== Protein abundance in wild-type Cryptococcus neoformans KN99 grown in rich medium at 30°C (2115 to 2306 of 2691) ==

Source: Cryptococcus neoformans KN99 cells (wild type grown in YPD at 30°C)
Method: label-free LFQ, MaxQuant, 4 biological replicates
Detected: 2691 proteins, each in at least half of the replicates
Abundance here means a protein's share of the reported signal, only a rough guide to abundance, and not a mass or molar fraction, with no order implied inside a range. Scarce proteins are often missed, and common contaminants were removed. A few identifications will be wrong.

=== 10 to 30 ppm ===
{"gene": "CLP1", "description": "Polynucleotide 5'-hydroxyl-kinase GRC3"}
{"gene": "CNAG_00007", "description": "methionine--tRNA ligase"}
{"gene": "CNAG_00038", "description": "Alcohol dehydrogenase"}
{"gene": "CNAG_00085", "description": "Anti-silencing function protein 1"}
{"gene": "CNAG_00087", "description": "NudC domain-containing protein 1"}
{"gene": "CNAG_00106", "description": "histidine kinase"}
{"gene": "CNAG_00254", "description": "NADH dehydrogenase"}
{"gene": "CNAG_00335", "description": "Type 2A phosphatase-associated protein 42"}
{"gene": "CNAG_00368", "description": "Vacuolar-sorting protein 53 long isoform"}
{"gene": "CNAG_00390", "description": "Myotubularin"}
{"gene": "CNAG_00396", "description": "cAMP-dependent protein kinase"}
{"gene": "CNAG_00424", "description": "choline-phosphate cytidylyltransferase"}
{"gene": "CNAG_00439", "description": "Importin N-terminal domain-containing protein"}
{"gene": "CNAG_00470", "description": "Charged multivesicular body protein 1"}
{"gene": "CNAG_00491", "description": "Core domain-containing protein"}
{"gene": "CNAG_00580", "description": "Translation initiation factor IF-2, mitochondrial"}
{"gene": "CNAG_00583", "description": "Uncharacterized protein"}
{"gene": "CNAG_00607", "description": "Uncharacterized protein"}
{"gene": "CNAG_00608", "description": "Ribosomal protein L9 domain-containing protein"}
{"gene": "CNAG_00624", "description": "ER membrane protein complex subunit 2"}
{"gene": "CNAG_00637", "description": "cystathionine beta-synthase"}
{"gene": "CNAG_00648", "description": "Esterase/lipase"}
{"gene": "CNAG_00668", "description": "Mid2 domain-containing protein"}
{"gene": "CNAG_00706", "description": "RNA-binding protein rnp24"}
{"gene": "CNAG_00742", "description": "serine C-palmitoyltransferase"}
{"gene": "CNAG_00768", "description": "NADH:ubiquinone oxidoreductase intermediate-associated protein 30 domain-containing protein"}
{"gene": "CNAG_00873", "description": "Alpha 1,2-mannosyltransferase"}
{"gene": "CNAG_00899", "description": "Pre-rRNA-processing protein RIX1"}
{"gene": "CNAG_00920", "description": "NAD(P)H-hydrate epimerase"}
{"gene": "CNAG_00934", "description": "Allantoinase"}
{"gene": "CNAG_01023", "description": "Cohesin complex subunit SCC1"}
{"gene": "CNAG_01110", "description": "Tubulin-specific chaperone A"}
{"gene": "CNAG_01141", "description": "Ribosomal RNA-processing protein 40"}
{"gene": "CNAG_01143", "description": "SP-RING-type domain-containing protein"}
{"gene": "CNAG_01285", "description": "Aurora kinase"}
{"gene": "CNAG_01310", "description": "Nucleolar protein"}
{"gene": "CNAG_01318", "description": "Sodium/hydrogen exchanger"}
{"gene": "CNAG_01354", "description": "Major facilitator superfamily (MFS) profile domain-containing protein"}
{"gene": "CNAG_01430", "description": "DASH complex subunit DUO1"}
{"gene": "CNAG_01575", "description": "ATP-binding cassette transporter"}
{"gene": "CNAG_01578", "description": "Zinc knuckle-domain-containing protein"}
{"gene": "CNAG_01608", "description": "Nuclear GTP-binding protein, variant"}
{"gene": "CNAG_01660", "description": "Translation initiation factor eIF2B subunit alpha"}
{"gene": "CNAG_01693", "description": "Exosome complex component RRP45"}
{"gene": "CNAG_01721", "description": "Porphobilinogen deaminase"}
{"gene": "CNAG_01732", "description": "Nuclear protein localization protein 4"}
{"gene": "CNAG_01853", "description": "Splicing factor subunit"}
{"gene": "CNAG_01895", "description": "COQ9 domain-containing protein"}
{"gene": "CNAG_01938", "description": "non-specific serine/threonine protein kinase"}
{"gene": "CNAG_02028", "description": "non-specific serine/threonine protein kinase"}
{"gene": "CNAG_02059", "description": "CCR4-NOT complex subunit CAF16"}
{"gene": "CNAG_02131", "description": "Iron-sulfur assembly protein 1"}
{"gene": "CNAG_02167", "description": "Vacuolar protein sorting-associated protein 27"}
{"gene": "CNAG_02220", "description": "MHYT domain-containing protein"}
{"gene": "CNAG_02259", "description": "tRNA-dihydrouridine synthase 2"}
{"gene": "CNAG_02260", "description": "Protein FAM50"}
{"gene": "CNAG_02268", "description": "Nuclear membrane protein"}
{"gene": "CNAG_02317", "description": "type I protein arginine methyltransferase"}
{"gene": "CNAG_02341", "description": "Cyclin binding protein"}
{"gene": "CNAG_02362", "description": "Threonylcarbamoyl-AMP synthase"}
{"gene": "CNAG_02376", "description": "Uncharacterized protein"}
{"gene": "CNAG_02394", "description": "Coenzyme Q-binding protein COQ10 START domain-containing protein"}
{"gene": "CNAG_02422", "description": "Uncharacterized protein"}
{"gene": "CNAG_02444", "description": "Protein MEMO1"}
{"gene": "CNAG_02574", "description": "Cofactor D"}
{"gene": "CNAG_02576", "description": "Autophagy-related protein 16 domain-containing protein"}
{"gene": "CNAG_02656", "description": "Translation machinery-associated protein 20"}
{"gene": "CNAG_02718", "description": "NAD binding dehydrogenase"}
{"gene": "CNAG_02788", "description": "BZIP domain-containing protein"}
{"gene": "CNAG_02796", "description": "Phospho-2-dehydro-3-deoxyheptonate aldolase"}
{"gene": "CNAG_02845", "description": "Metallo-beta-lactamase domain-containing protein"}
{"gene": "CNAG_02953", "description": "Tuberin, variant"}
{"gene": "CNAG_03004", "description": "Riboflavin synthase"}
{"gene": "CNAG_03032", "description": "Dynactin 2, variant"}
{"gene": "CNAG_03070", "description": "Compass component swd2"}
{"gene": "CNAG_03130", "description": "Rho family protein"}
{"gene": "CNAG_03155", "description": "ENTH domain-containing protein"}
{"gene": "CNAG_03183", "description": "Nuclear protein"}
{"gene": "CNAG_03190", "description": "CCR4-Not complex 3'-5'-exoribonuclease subunit Ccr4"}
{"gene": "CNAG_03205", "description": "RNA helicase"}
{"gene": "CNAG_03228", "description": "Universal stress protein"}
{"gene": "CNAG_03360", "description": "Uncharacterized protein"}
{"gene": "CNAG_03363", "description": "PRELI/MSF1 domain-containing protein"}
{"gene": "CNAG_03399", "description": "SIT4-associating protein/190"}
{"gene": "CNAG_03436", "description": "Glutamate pyruvate transaminase"}
{"gene": "CNAG_03450", "description": "ATP-binding cassette transporter"}
{"gene": "CNAG_03590", "description": "Casein kinase II subunit beta"}
{"gene": "CNAG_03604", "description": "mRNA 3'-end-processing protein"}
{"gene": "CNAG_03730", "description": "DNA-directed RNA polymerase II subunit RPB11"}
{"gene": "CNAG_03820", "description": "Nucleolar protein 14"}
{"gene": "CNAG_03868", "description": "Uncharacterized protein"}
{"gene": "CNAG_03882", "description": "6-phosphogluconolactonase"}
{"gene": "CNAG_03890", "description": "Histone-lysine N-methyltransferase SET5"}
{"gene": "CNAG_03919", "description": "Succinate dehydrogenase assembly factor 3"}
{"gene": "CNAG_03956", "description": "Replication factor C subunit 5"}
{"gene": "CNAG_03966", "description": "Uncharacterized protein"}
{"gene": "CNAG_04081", "description": "Uncharacterized protein"}
{"gene": "CNAG_04105", "description": "Uncharacterized protein"}
{"gene": "CNAG_04106", "description": "Uncharacterized protein"}
{"gene": "CNAG_04108", "description": "Protein-serine/threonine kinase"}
{"gene": "CNAG_04110", "description": "Glutathione S-transferase"}
{"gene": "CNAG_04159", "description": "RBR-type E3 ubiquitin transferase"}
{"gene": "CNAG_04191", "description": "SCYL protein kinase"}
{"gene": "CNAG_04206", "description": "CENP-V/GFA domain-containing protein"}
{"gene": "CNAG_04244", "description": "Major facilitator superfamily (MFS) profile domain-containing protein"}
{"gene": "CNAG_04311", "description": "Charged multivesicular body protein 7"}
{"gene": "CNAG_04320", "description": "Polysaccharide synthase Cps1p"}
{"gene": "CNAG_04369", "description": "Uncharacterized protein"}
{"gene": "CNAG_04375", "description": "(2E,6E)-farnesyl diphosphate synthase"}
{"gene": "CNAG_04409", "description": "Uncharacterized protein"}
{"gene": "CNAG_04432", "description": "Uncharacterized protein"}
{"gene": "CNAG_04539", "description": "SURF1-like protein"}
{"gene": "CNAG_04629", "description": "Mob1 family protein"}
{"gene": "CNAG_04723", "description": "Uncharacterized protein"}
{"gene": "CNAG_04772", "description": "RRM domain-containing protein"}
{"gene": "CNAG_04805", "description": "Peptidyl-prolyl isomerase CWC27"}
{"gene": "CNAG_04809", "description": "COP9 signalosome complex subunit 5"}
{"gene": "CNAG_04833", "description": "phosphatidylinositol-3,4,5-trisphosphate 3-phosphatase"}
{"gene": "CNAG_04839", "description": "Exosome complex component MTR3, animal type"}
{"gene": "CNAG_04864", "description": "Iron regulator 1"}
{"gene": "CNAG_04902", "description": "SEL1 protein"}
{"gene": "CNAG_04963", "description": "Asl1-like glycosyl hydrolase catalytic domain-containing protein"}
{"gene": "CNAG_05060", "description": "Protein SYM1"}
{"gene": "CNAG_05082", "description": "Translation initiation factor 2D"}
{"gene": "CNAG_05090", "description": "Quinone oxidoreductase"}
{"gene": "CNAG_05146", "description": "DNA-directed RNA polymerase subunit"}
{"gene": "CNAG_05163", "description": "Exoribonuclease II"}
{"gene": "CNAG_05171", "description": "poly(A)-specific ribonuclease"}
{"gene": "CNAG_05228", "description": "U3 small nucleolar ribonucleoprotein LCP5"}
{"gene": "CNAG_05236", "description": "Uncharacterized protein"}
{"gene": "CNAG_05250", "description": "Telomere maintenance protein"}
{"gene": "CNAG_05287", "description": "Cytochrome c oxidase assembly factor 5"}
{"gene": "CNAG_05386", "description": "Glutamate 5-kinase"}
{"gene": "CNAG_05389", "description": "sphinganine-1-phosphate aldolase"}
{"gene": "CNAG_05409", "description": "Replication factor C subunit 2"}
{"gene": "CNAG_05477", "description": "Protein disulfide-isomerase"}
{"gene": "CNAG_05486", "description": "Importin N-terminal domain-containing protein"}
{"gene": "CNAG_05498", "description": "Conserved oligomeric Golgi complex subunit 8"}
{"gene": "CNAG_05518", "description": "Exocyst complex component Sec8"}
{"gene": "CNAG_05541", "description": "Kinase regulator"}
{"gene": "CNAG_05609", "description": "DNA helicase"}
{"gene": "CNAG_05618", "description": "Cleft lip and palate associated transmembrane protein"}
{"gene": "CNAG_05629", "description": "Endoribonuclease YSH1"}
{"gene": "CNAG_05756", "description": "Mitochondrial protein"}
{"gene": "CNAG_05781", "description": "Dynein light chain"}
{"gene": "CNAG_05793", "description": "Uncharacterized protein"}
{"gene": "CNAG_05798", "description": "Signal recognition particle subunit SRP9"}
{"gene": "CNAG_05840", "description": "MIP18 family-like domain-containing protein"}
{"gene": "CNAG_05845", "description": "Protein FAM32A"}
{"gene": "CNAG_05999", "description": "Peptide alpha-N-acetyltransferase"}
{"gene": "CNAG_06005", "description": "U3 small nucleolar RNA-associated protein 4"}
{"gene": "CNAG_06078", "description": "Phytoene synthase"}
{"gene": "CNAG_06300", "description": "Glutamate--cysteine ligase"}
{"gene": "CNAG_06302", "description": "SnoaL-like domain-containing protein"}
{"gene": "CNAG_06363", "description": "Nucleolar protein"}
{"gene": "CNAG_06431", "description": "Short/branched chain specific acyl-CoA dehydrogenase, mitochondrial"}
{"gene": "CNAG_06455", "description": "Protein ORM1"}
{"gene": "CNAG_06501", "description": "1,3-beta-glucanosyltransferase"}
{"gene": "CNAG_06542", "description": "Conserved oligomeric Golgi complex subunit 7"}
{"gene": "CNAG_06549", "description": "mRNA-capping enzyme subunit beta"}
{"gene": "CNAG_06627", "description": "Pre-mRNA-processing factor 40"}
{"gene": "CNAG_06647", "description": "Calcineurin-like phosphoesterase domain-containing protein"}
{"gene": "CNAG_06668", "description": "Mitochondrial protein"}
{"gene": "CNAG_06763", "description": "serine--tRNA ligase"}
{"gene": "CNAG_06824", "description": "Uncharacterized protein"}
{"gene": "CNAG_06838", "description": "RNA helicase"}
{"gene": "CNAG_06860", "description": "Structural maintenance of chromosomes protein 5"}
{"gene": "CNAG_07327", "description": "FAD-binding FR-type domain-containing protein"}
{"gene": "CNAG_07334", "description": "Ferric-chelate reductase"}
{"gene": "CNAG_07349", "description": "AB hydrolase-1 domain-containing protein"}
{"gene": "CNAG_07365", "description": "Oxidoreductase"}
{"gene": "CNAG_07374", "description": "DNA-directed RNA polymerase III subunit RPC5"}
{"gene": "CNAG_07465", "description": "DNA-directed RNA polymerase III subunit RPC9"}
{"gene": "CNAG_07539", "description": "Replication factor C subunit 1"}
{"gene": "CNAG_07548", "description": "Cytoplasmic protein"}
{"gene": "CNAG_07563", "description": "Glutamate--tRNA ligase, mitochondrial"}
{"gene": "CNAG_07572", "description": "Elongator complex protein 3"}
{"gene": "CNAG_07756", "description": "Cell division control protein"}
{"gene": "CNAG_07796", "description": "precorrin-2 dehydrogenase"}
{"gene": "CNAG_07812", "description": "DUF7719 domain-containing protein"}
{"gene": "CNAG_07814", "description": "Uncharacterized protein"}
{"gene": "CNAG_07823", "description": "Solute carrier family 35 (UDP-galactose transporter), member B1"}
{"gene": "CNAG_07951", "description": "WD repeat-containing protein"}
{"gene": "CNAG_07956", "description": "WD repeat and SOF domain-containing protein 1"}
{"gene": "CNAG_07957", "description": "WD repeat and SOF domain-containing protein 1"}
{"gene": "COQ3", "description": "Ubiquinone biosynthesis O-methyltransferase, mitochondrial"}
{"gene": "COQ7", "description": "5-demethoxyubiquinone hydroxylase, mitochondrial"}
{"gene": "CTR4", "description": "Copper transport protein CTR4"}
{"gene": "J9VJ62", "description": ""}
{"gene": "PAN2", "description": "PAN2-PAN3 deadenylation complex catalytic subunit PAN2"}
{"gene": "PSD2", "description": "Phosphatidylserine decarboxylase proenzyme 2"}
{"gene": "TRM8", "description": "tRNA (guanine-N(7)-)-methyltransferase"}